FBXO4 (F-box only protein 4) in Sus scrofa

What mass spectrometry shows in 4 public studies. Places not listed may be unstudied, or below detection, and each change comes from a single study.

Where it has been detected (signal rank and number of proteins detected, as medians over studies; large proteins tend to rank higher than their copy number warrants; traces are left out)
* pituitary gland | no. 3100 of 6400 (1 study)
* pancreatic ductal organoids | no. 4100 of 8300 (1 study)
* pancreas | no. 3900 of 6500 (2 studies)